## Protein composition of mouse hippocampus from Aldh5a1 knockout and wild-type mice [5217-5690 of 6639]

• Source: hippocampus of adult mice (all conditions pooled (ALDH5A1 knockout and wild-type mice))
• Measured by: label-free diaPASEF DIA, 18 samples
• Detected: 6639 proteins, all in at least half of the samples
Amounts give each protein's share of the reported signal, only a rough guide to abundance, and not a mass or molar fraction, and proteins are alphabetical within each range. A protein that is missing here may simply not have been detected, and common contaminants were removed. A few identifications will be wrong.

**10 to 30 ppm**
gene_name,protein
2310061I04Rik,RIKEN cDNA 2310061I04 gene
A0A087WQH8,
Aaas,Aladin
Abca2,ATP-binding cassette sub-family A member 2
Abca3,Phospholipid-transporting ATPase ABCA3
Abca9,ATP-binding cassette sub-family A member 9
Abcb9,ABC-type oligopeptide transporter ABCB9
Abhd13,Protein ABHD13
Abhd3,Phospholipase ABHD3
Acad12,"Acyl-Coenzyme A dehydrogenase family, member 12"
Acvr1,Activin receptor type-1
Adarb1,Double-stranded RNA-specific editase 1
Adcy1,Adenylate cyclase type 1
Adi1,Acireductone dioxygenase
Adnp,Activity-dependent neuroprotector homeobox protein
Adpgk,ADP-dependent glucokinase
Aga,N(4)-(beta-N-acetylglucosaminyl)-L-asparaginase
Ahi1,Jouberin
Akap13,A-kinase anchor protein 13
Akap5,A-kinase anchor protein 5
Alas1,"5-aminolevulinate synthase, non-specific, mitochondrial"
Alkbh5,RNA demethylase ALKBH5
Alkbh7,"Alpha-ketoglutarate-dependent dioxygenase alkB homolog 7, mitochondrial"
Amer2,APC membrane recruitment protein 2
Amigo1,Amphoterin-induced protein 1
Ankle2,Ankyrin repeat and LEM domain-containing protein 2
Ankrd63,Ankyrin repeat domain-containing protein 63
Ano8,Anoctamin-8
Ap3b1,AP-3 complex subunit beta-1
Apaf1,Apoptotic protease-activating factor 1
Apc,Adenomatous polyposis coli protein
Apoc1,Apolipoprotein C-I
Aqr,RNA helicase aquarius
Arc,Activity-regulated cytoskeleton-associated protein
Arg2,"Arginase-2, mitochondrial"
Arhgef10l,Rho guanine nucleotide exchange factor 10-like protein
Arhgef25,Rho guanine nucleotide exchange factor 25
Arhgef40,Rho guanine nucleotide exchange factor 40
Arhgef6,Rho guanine nucleotide exchange factor 6
Arih2,E3 ubiquitin-protein ligase ARIH2
Arl5a,ADP-ribosylation factor-like protein 5A
Arnt2,Aryl hydrocarbon receptor nuclear translocator 2
Ascc3,Activating signal cointegrator 1 complex subunit 3
Atg12,Ubiquitin-like protein ATG12
Atg16l1,Autophagy-related protein 16-1
Atg2a,Autophagy-related protein 2 homolog A
Atrx,Transcriptional regulator ATRX
B630019K06Rik,RIKEN cDNA B630019K06 gene
B9d2,B9 domain-containing protein 2
Bad,Bcl2-associated agonist of cell death
Baz1b,Tyrosine-protein kinase BAZ1B
Bbs5,BBSome complex member BBS5
Bccip,BRCA2 and CDKN1A-interacting protein
Bmpr1a,Bone morphogenetic protein receptor type-1A
Bop1,Ribosome biogenesis protein BOP1
Brd3,Bromodomain-containing protein 3
C2cd5,C2 domain-containing protein 5
Cabp1,Calcium binding protein 1
Cachd1,VWFA and cache domain-containing protein 1
Caly,Neuron-specific vesicular protein calcyon
Camkmt,Calmodulin-lysine N-methyltransferase
Capn7,Calpain-7
Carmil2,"Capping protein, Arp2/3 and myosin-I linker protein 2"
Caskin2,Caskin-2
Ccdc85c,Coiled-coil domain-containing protein 85C
Ccdc91,Coiled-coil domain-containing protein 91
Cdc42ep1,CDC42 effector protein 1
Cdh5,Cadherin-5
Cdk11b,Cyclin-dependent kinase 11B
Cdkn2aip,CDKN2A-interacting protein
Cemip2,Cell surface hyaluronidase
Champ1,Chromosome alignment-maintaining phosphoprotein 1
Chat,Choline O-acetyltransferase
Chd5,Chromodomain-helicase-DNA-binding protein 5
Chrm4,Muscarinic acetylcholine receptor M4
Ciao3,Cytosolic iron-sulfur assembly component 3
Clcc1,Chloride channel CLIC-like protein 1
Clmn,Calmin
Cnnm3,Metal transporter CNNM3
Cog3,Conserved oligomeric Golgi complex subunit 3
Coq8b,"Atypical kinase COQ8B, mitochondrial"
Cplx3,Complexin-3
Crnkl1,Crooked neck-like protein 1
Csk,Tyrosine-protein kinase CSK
Csmd3,CUB and sushi domain-containing protein 3
Cstpp1,Centriolar satellite-associated tubulin polyglutamylase complex regulator 1
Ctdp1,RNA polymerase II subunit A C-terminal domain phosphatase
Cth,Cystathionine gamma-lyase
Ctnna3,Catenin alpha-3
Ctps2,CTP synthase 2
Ctss,Cathepsin S
Cyp7b1,Cytochrome P450 7B1
Cyth1,Cytohesin-1
Dab1,Disabled homolog 1
Daglb,Diacylglycerol lipase-beta
Dapk3,Death-associated protein kinase 3
Dbr1,Lariat debranching enzyme
Dcaf5,DDB1- and CUL4-associated factor 5
Ddrgk1,DDRGK domain-containing protein 1
Decr2,"Peroxisomal 2,4-dienoyl-CoA reductase [(3E)-enoyl-CoA-producing]"
Dennd4a,DENN domain containing 4A
Dennd5a,DENN domain-containing protein 5A
Dennd6b,Protein DENND6B
Dhps,Deoxyhypusine synthase
Dhrs13,Dehydrogenase/reductase SDR family member 13
Dkk3,Dickkopf-related protein 3
Dnajc17,DnaJ homolog subfamily C member 17
Dner,Delta and Notch-like epidermal growth factor-related receptor
Dnmt1,DNA (cytosine-5)-methyltransferase 1
Dock1,Dedicator of cytokinesis protein 1
Dock11,Dedicator of cytokinesis protein 11
Dohh,Deoxyhypusine hydroxylase
Dop1a,Protein DOP1A
Dpcd,Protein DPCD
Dpf1,Zinc finger protein neuro-d4
Dph1,2-(3-amino-3-carboxypropyl)histidine synthase subunit 1
Dph2,2-(3-amino-3-carboxypropyl)histidine synthase subunit 2
Dpy19l3,Protein C-mannosyl-transferase DPY19L3
Dynlt1,Dynein light chain Tctex-type 1
E9PYB0,
Elapor2,Endosome/lysosome-associated apoptosis and autophagy regulator family member 2
Elfn1,Protein ELFN1
Epg5,Ectopic P granules protein 5 homolog
Epha7,Ephrin type-A receptor 7
Ercc4,DNA repair endonuclease XPF
Ergic2,Endoplasmic reticulum-Golgi intermediate compartment protein 2
Esam,Endothelial cell-selective adhesion molecule
Etnppl,Ethanolamine-phosphate phospho-lyase
Exosc10,Exosome complex component 10
Exosc7,Exosome complex exonuclease RRP42
Fa2h,Fatty acid 2-hydroxylase
Faap100,Fanconi anemia core complex-associated protein 100
Fam184a,"Family with sequence similarity 184, member A"
Fam8a1,"Family with sequence similarity 8, member A1"
Fat3,Protocadherin Fat 3
Fbln5,Fibulin-5
Fbxo42,F-box only protein 42
Fbxo45,F-box/SPRY domain-containing protein 1
Fdft1,Squalene synthase
Fem1aa,Protein fem-1 homolog A-A
Fer,Tyrosine-protein kinase Fer
Fermt3,Fermitin family homolog 3
Fgd4,"FYVE, RhoGEF and PH domain-containing protein 4"
Fkbp15,FK506-binding protein 15
Fkbpl,FK506-binding protein-like
Fmo1,Flavin-containing monooxygenase 1
Fn1,Fibronectin
Foxred1,FAD-dependent oxidoreductase domain-containing protein 1
Frmpd4,FERM and PDZ domain-containing protein 4
Gabra4,Gamma-aminobutyric acid receptor subunit alpha-4
Gemin4,Gem (Nuclear organelle) associated protein 4
Gjb6,Gap junction beta-6 protein
Gjc2,Gap junction gamma-2 protein
Golgb1,Golgin B1
Golph3,Golgi phosphoprotein 3
Gosr2,Golgi SNAP receptor complex member 2
Gpx7,Glutathione peroxidase 7
Grin3a,"Glutamate receptor ionotropic, NMDA 3A"
Gstt1,Glutathione S-transferase theta-1
Gtdc1,tRNA-queuosine alpha-mannosyltransferase
Gtf2f1,General transcription factor IIF subunit 1
Gtf3c1,General transcription factor 3C polypeptide 1
Gtf3c5,General transcription factor 3C polypeptide 5
Hcls1,Hematopoietic lineage cell-specific protein
Hcn3,Potassium/sodium hyperpolarization-activated cyclic nucleotide-gated channel 3
Hdac3,Histone deacetylase 3
Heca,"Hdc homolog, cell cycle regulator"
Heph,Hephaestin
Hook1,Protein Hook homolog 1
Hscb,Iron-sulfur cluster co-chaperone protein HscB
Ica1l,Islet cell autoantigen 1-like protein
Icmt,Protein-S-isoprenylcysteine O-methyltransferase
Ift140,Intraflagellar transport protein 140 homolog
Ift172,Intraflagellar transport protein 172 homolog
Ilkap,Integrin-linked kinase-associated serine/threonine phosphatase 2C
Ints1,Integrator complex subunit 1
Ints7,Integrator complex subunit 7
Ip6k1,Inositol hexakisphosphate kinase 1
Ipo8,Importin-8
Irf2bpl,Probable E3 ubiquitin-protein ligase IRF2BPL
Itga3,Integrin alpha-3
Jakmip2,Janus kinase and microtubule interacting protein 2
Jcad,Junctional cadherin 5-associated protein
Jmjd6,Bifunctional arginine demethylase and lysyl-hydroxylase JMJD6
Jmy,Junction-mediating and regulatory protein
Katnb1,Katanin p80 WD40 repeat-containing subunit B1
Kazn,Kazrin
Kbtbd2,Kelch repeat and BTB domain-containing protein 2
Kcnc2,Voltage-gated potassium channel KCNC2
Kcnn2,Small conductance calcium-activated potassium channel protein 2
Kcnq3,Potassium voltage-gated channel subfamily KQT member 3
Kctd13,BTB/POZ domain-containing adapter for CUL3-mediated RhoA degradation protein 1
Kctd17,Potassium channel tetramerisation domain containing 17
Kiaa0319l,Dyslexia-associated protein KIAA0319-like protein
Klf13,Krueppel-like factor 13
Lama1,Laminin subunit alpha-1
Lama2,Laminin subunit alpha-2
Lama5,Laminin subunit alpha-5
Larp7,La-related protein 7
Lingo2,Leucine-rich repeat and immunoglobulin-like domain-containing nogo receptor-interacting protein 2
Lmcd1,LIM and cysteine-rich domains protein 1
Lonp2,"Lon protease homolog 2, peroxisomal"
Lpar1,Lysophosphatidic acid receptor 1
Lpp,Lipoma-preferred partner homolog
Lrfn1,Leucine-rich repeat and fibronectin type III domain-containing protein 1
Lrp8,Low-density lipoprotein receptor-related protein 8
Lrrc1,Leucine-rich repeat-containing protein 1
Lrrfip2,Leucine-rich repeat flightless-interacting protein 2
Ltn1,E3 ubiquitin-protein ligase listerin
Luc7l3,Luc7-like protein 3
Map3k5,Mitogen-activated protein kinase kinase kinase 5
Meaf6,Chromatin modification-related protein MEAF6
Med8,Mediator of RNA polymerase II transcription subunit 8
Mef2d,Myocyte-specific enhancer factor 2D
Mfge8,Lactadherin
Mfn1,Mitofusin-1
Mfsd6,Major facilitator superfamily domain-containing protein 6
Mgrn1,E3 ubiquitin-protein ligase MGRN1
Mia2,Melanoma inhibitory activity protein 2
Minpp1,Multiple inositol polyphosphate phosphatase 1
Mlc1,Membrane protein MLC1
Mospd2,Motile sperm domain-containing protein 2
Mpdz,Multiple PDZ domain protein
Mrfap1,MORF4 family-associated protein 1
Mrpl27,Large ribosomal subunit protein bL27m
Mrpl33,Large ribosomal subunit protein bL33m
Mrpl34,Large ribosomal subunit protein bL34m
Mrps18a,Large ribosomal subunit protein mL66
Mrps25,Small ribosomal subunit protein mS25
Mtmr6,"Phosphatidylinositol-3,5-bisphosphate 3-phosphatase MTMR6"
Mtrfr,Mitochondrial translation release factor in rescue
Mtus2,Microtubule-associated tumor suppressor candidate 2 homolog
Myo9b,Unconventional myosin-IXb
Nacc2,Nucleus accumbens-associated protein 2
Nbas,Neuroblastoma amplified sequence
Ncoa1,Nuclear receptor coactivator 1
Ndufaf6,"NADH dehydrogenase (ubiquinone) complex I, assembly factor 6"
Nectin2,Nectin-2
Nek9,Serine/threonine-protein kinase Nek9
Nelfa,Negative elongation factor A
Nemf,Ribosome quality control complex subunit NEMF
Nes,Nestin
Neto2,Neuropilin and tolloid-like protein 2
Nfat5,Nuclear factor of activated T-cells 5
Nfkb1,Nuclear factor NF-kappa-B p105 subunit
Ngly1,Peptide-N(4)-(N-acetyl-beta-glucosaminyl)asparagine amidase
Nhp2,H/ACA ribonucleoprotein complex subunit 2
Nme7,Nucleoside diphosphate kinase homolog 7
Noct,Nocturnin
Nol9,Polynucleotide 5'-hydroxyl-kinase NOL9
Npepl1,Probable aminopeptidase NPEPL1
Nprl2,GATOR1 complex protein NPRL2
Nrbf2,Nuclear receptor-binding factor 2
Nrip2,Nuclear receptor-interacting protein 2
Nrip3,Nuclear receptor-interacting protein 3
Nsg1,Neuronal vesicle trafficking-associated protein 1
Ntaq1,Protein N-terminal glutamine amidohydrolase
Nucks1,Nuclear ubiquitous casein and cyclin-dependent kinase substrate 1
Nvl,Nuclear valosin-containing protein-like
Nwd1,NACHT domain- and WD repeat-containing protein 1
Odr4,Protein odr-4 homolog
Ormdl3,ORM1-like protein 3
Osbpl11,Oxysterol-binding protein-related protein 11
Otud7a,OTU domain-containing protein 7A
P4htm,Transmembrane prolyl 4-hydroxylase
Paf1,RNA polymerase II-associated factor 1 homolog
Pald1,Paladin
Pals1,Protein PALS1
Panx1,Pannexin-1
Papss2,Bifunctional 3'-phosphoadenosine 5'-phosphosulfate synthase 2
Paqr4,Progestin and adipoQ receptor family member 4
Pard6b,Partitioning defective 6 homolog beta
Parg,poly(ADP-ribose) glycohydrolase
Pcdhga12,Protocadherin gamma A12
Pcmtd1,Protein-L-isoaspartate O-methyltransferase domain-containing protein 1
Pex1,Peroxisomal ATPase PEX1
Pex12,Peroxisome assembly protein 12
Pgghg,Protein-glucosylgalactosylhydroxylysine glucosidase
Phactr2,Phosphatase and actin regulator
Phactr3,Phosphatase and actin regulator 3
Phf14,PHD finger protein 14
Phka2,"Phosphorylase b kinase regulatory subunit alpha, liver isoform"
Phyhd1,Phytanoyl-CoA dioxygenase domain-containing protein 1
Pid1,"PTB-containing, cubilin and LRP1-interacting protein"
Plekhg5,"Pleckstrin homology domain containing, family G (with RhoGef domain) member 5"
Plin3,Perilipin-3
Plxna3,Plexin-A3
Pmvk,Phosphomevalonate kinase
Pnpla6,Patatin-like phospholipase domain-containing protein 6
Pofut2,GDP-fucose protein O-fucosyltransferase 2
Polr1d,DNA-directed RNA polymerases I and III subunit RPAC2
Polr2c,DNA-directed RNA polymerase II subunit RPB3
Ppp4r2,Serine/threonine-protein phosphatase 4 regulatory subunit 2
Prcc,Papillary Renal Cell carcinoma (Translocation-associated)
Prkd1,Serine/threonine-protein kinase D1
Prmt6,Protein arginine N-methyltransferase 6
Prorsd1,Prolyl-tRNA synthetase associated domain-containing protein 1
Prpf38a,Pre-mRNA-splicing factor 38A
Prpf6,Pre-mRNA-processing factor 6
Prrt3,Proline-rich transmembrane protein 3
Psd2,PH and SEC7 domain-containing protein 2
Psmg3,Proteasome assembly chaperone 3
Ptdss2,Phosphatidylserine synthase 2
Pter,N-acetyltaurine hydrolase
Ptgr1,Prostaglandin reductase 1
Ptgs1,Prostaglandin G/H synthase 1
Ptk7,Inactive tyrosine-protein kinase 7
Ptpn12,Tyrosine-protein phosphatase non-receptor type 12
Ptpn3,Tyrosine-protein phosphatase non-receptor type 3
Pwp1,Periodic tryptophan protein 1 homolog
Q3TQI7,Splicing factor C9orf78 homolog
Q6PIU9,Uncharacterized protein FLJ45252 homolog
Q80X32,UPF0461 protein C5orf24 homolog
R3hdm1,R3H domain containing 1
Rabep2,Rab GTPase-binding effector protein 2
Rabepk,Rab9 effector protein with kelch motifs
Rasip1,Ras-interacting protein 1
Rbfox1,RNA binding protein fox-1 homolog 1
Rbm15,RNA-binding protein 15
Rbm6,RNA binding motif protein 6
Rdh13,Retinol dehydrogenase 13
Rela,Transcription factor p65
Rftn1,Raftlin
Rfx3,Transcription factor RFX3
Rhbdd2,Rhomboid domain-containing protein 2
Ric8b,Chaperone Ric-8B
Rims2,Regulating synaptic membrane exocytosis 2
Rnf112,RING finger protein 112
Rnf34,E3 ubiquitin-protein ligase RNF34
Rnf7,RING-box protein 2
Rpap3,RNA polymerase II-associated protein 3
Rpp14,Hydroxyacyl-thioester dehydratase type 2
Rps6ka2,Ribosomal protein S6 kinase alpha-2
Rrm2b,Ribonucleoside-diphosphate reductase subunit M2 B
Rspry1,RING finger and SPRY domain-containing protein 1
Rtf1,RNA polymerase-associated protein RTF1 homolog
Rtl8b,CAAX box 1 homolog A (Human)
Rufy1,RUN and FYVE domain-containing protein 1
Satb1,DNA-binding protein SATB1
Selenoi,Ethanolaminephosphotransferase 1
Sema6b,Semaphorin-6B
Senp7,Sentrin-specific protease 7
Serpina3k,"Serine (or cysteine) peptidase inhibitor, clade A, member 3K"
Serpinf2,Alpha-2-antiplasmin
Sfr1,Swi5-dependent recombination DNA repair protein 1 homolog
Sgce,Epsilon-sarcoglycan
Sgsh,Heparan N-sulfatase
Sh2d5,SH2 domain-containing protein 5
Sh3pxd2a,SH3 and PX domain-containing protein 2A
Sh3rf1,E3 ubiquitin-protein ligase SH3RF1
Sin3a,Paired amphipathic helix protein Sin3a
Slc25a14,Brain mitochondrial carrier protein 1
Slc25a16,Solute carrier family 25 member 16
Slc25a33,Solute carrier family 25 member 33
Slc25a44,Solute carrier family 25 member 44
Slc29a1,Equilibrative nucleoside transporter 1
Slc29a2,Equilibrative nucleoside transporter 2
Slc35e1,Solute carrier family 35 member E1
Slc37a4,"Solute carrier family 37 (glucose-6-phosphate transporter), member 4"
Slc4a1,Band 3 anion transport protein
Slc4a2,Anion exchange protein 2
Slc5a6,Sodium-dependent multivitamin transporter
Slc8a3,Sodium/calcium exchanger 3
Slco1c1,Solute carrier organic anion transporter family member 1C1
Slit1,Slit homolog 1 protein
Slit2,Slit homolog 2 protein
Slitrk3,SLIT and NTRK-like protein 3
Slitrk4,SLIT and NTRK-like protein 4
Smarcal1,SWI/SNF-related matrix-associated actin-dependent regulator of chromatin subfamily A-like protein 1
Smchd1,Structural maintenance of chromosomes flexible hinge domain-containing protein 1
Sox10,Transcription factor SOX-10
Spart,Spartin
Spg21,Maspardin
Spin1,Spindlin-1
Sptlc2,Serine palmitoyltransferase 2
Srgap1,SLIT-ROBO Rho GTPase-activating protein 1
Ss18l1,Calcium-responsive transactivator
Ssbp1,Single-stranded DNA-binding protein
Stard7,"StAR-related lipid transfer protein 7, mitochondrial"
Stau1,Double-stranded RNA-binding protein Staufen homolog 1
Stom,Stomatin
Stx5,Syntaxin-5
Sun1,SUN domain-containing protein 1
Supt6h,Transcription elongation factor SPT6
Sybu,Syntabulin
Syt17,Synaptotagmin-17
Tacc2,"Transforming, acidic coiled-coil containing protein 2"
Tafa2,Chemokine-like protein TAFA-2
Tagln,Transgelin
Tbc1d1,TBC1 domain family member 1
Tbc1d19,"TBC1 domain family, member 19"
Tbc1d5,TBC1 domain family member 5
Tbc1d8b,TBC1 domain family member 8B
Tbck,TBC domain-containing protein kinase-like protein
Tcaf1,TRPM8 channel-associated factor 1
Tdrd3,Tudor domain-containing protein 3
Tgs1,Trimethylguanosine synthase
Thbs4,Thrombospondin-4
Thoc5,THO complex subunit 5 homolog
Thoc7,THO complex subunit 7 homolog
Thra,Thyroid hormone receptor alpha
Tiam2,Rho guanine nucleotide exchange factor TIAM2
Timm21,Mitochondrial import inner membrane translocase subunit Tim21
Timmdc1,"Complex I assembly factor TIMMDC1, mitochondrial"
Tk2,"Thymidine kinase 2, mitochondrial"
Tlcd4,TLC domain-containing protein 4
Tle3,Transducin-like enhancer protein 3
Tlk2,non-specific serine/threonine protein kinase
Tmcc2,Transmembrane and coiled-coil domains protein 2
Tmcc3,Transmembrane and coiled-coil domain protein 3
Tmed1,Transmembrane emp24 domain-containing protein 1
Tmed8,Protein TMED8
Tmem143,Transmembrane protein 143
Tmem151a,Transmembrane protein 151A
Tmem181a,Transmembrane protein 181A
Tmem41b,Transmembrane protein 41B
Tmem62,Transmembrane protein 62
Tpgs1,Tubulin polyglutamylase complex subunit 1
Tpgs2,Tubulin polyglutamylase complex subunit 2
Tpp1,Tripeptidyl-peptidase 1
Trabd,TraB domain-containing protein
Trappc14,Trafficking protein particle complex subunit 14
Trim35,E3 ubiquitin-protein ligase TRIM35
Trip12,E3 ubiquitin-protein ligase TRIP12
Trmt2a,tRNA (uracil-5-)-methyltransferase homolog A
Trmt61a,tRNA (adenine(58)-N(1))-methyltransferase catalytic subunit TRMT61A
Trmu,Mitochondrial tRNA-specific 2-thiouridylase 1
Trpc4,Short transient receptor potential channel 4
Trrap,Transformation/transcription domain-associated protein
Tsc1,Hamartin
Tsc22d2,TSC22 domain family protein 2
Tspan6,Tetraspanin-6
Tssc4,U5 small nuclear ribonucleoprotein TSSC4
Ttbk2,Tau-tubulin kinase 2
Ttc27,Tetratricopeptide repeat protein 27
Ttc38,Tetratricopeptide repeat protein 38
Tubgcp2,Gamma-tubulin complex component 2
Tubgcp3,Gamma-tubulin complex component 3
Tut7,Terminal uridylyltransferase 7
Txnl4a,Thioredoxin-like protein 4A
Ubac2,Ubiquitin-associated domain-containing protein 2
Ube2g2,Ubiquitin-conjugating enzyme E2 G2
Unc5a,Netrin receptor UNC5A
Use1,Vesicle transport protein USE1
Usp12,Ubiquitin carboxyl-terminal hydrolase 12
Usp22,Ubiquitin carboxyl-terminal hydrolase 22
Usp25,Ubiquitin carboxyl-terminal hydrolase 25
Usp8,Ubiquitin carboxyl-terminal hydrolase 8
Utrn,Utrophin
Vcpkmt,Protein N-lysine methyltransferase METTL21D
Vip,VIP peptides
Vps41,Vacuolar protein sorting-associated protein 41 homolog
Wdr91,WD repeat-containing protein 91
Wdtc1,WD and tetratricopeptide repeats protein 1
Wwc1,Protein KIBRA
Wwox,WW domain-containing oxidoreductase
Xab2,Pre-mRNA-splicing factor SYF1
Xpnpep3,Xaa-Pro aminopeptidase 3
Xpo4,Exportin-4
Xpr1,Solute carrier family 53 member 1
Xrcc4,DNA repair protein XRCC4
Xrn1,5'-3' exoribonuclease 1
Xxylt1,Xyloside xylosyltransferase 1
Ydjc,Carbohydrate deacetylase
Yes1,Tyrosine-protein kinase Yes
Yod1,Ubiquitin thioesterase OTU1
Ythdf1,YTH domain-containing family protein 1
Zc3h14,Zinc finger CCCH domain-containing protein 14
Zc3h18,Zinc finger CCCH domain-containing protein 18
Zfp871,Zinc finger protein 871
Znf365,Protein ZNF365
Znf385a,Zinc finger protein 385A
Znfx1,NFX1-type zinc finger-containing protein 1
Zwint,Outer kinetochore KNL1 complex subunit ZWINT